Arabidopsis thaliana VPS20.2 (Vacuolar protein sorting-associated protein 20 homolog 2)

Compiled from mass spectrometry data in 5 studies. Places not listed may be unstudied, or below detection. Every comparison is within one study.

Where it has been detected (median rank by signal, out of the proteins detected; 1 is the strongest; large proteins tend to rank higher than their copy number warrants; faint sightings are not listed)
whole plant — rank 2600 of 10000 (1 study)
leaf epidermis — rank 2400 of 3700 (1 study)
root — rank 3200 of 6200 (2 studies, 3100 to 3400)
cell suspension culture — rank 3400 of 4800 (1 study)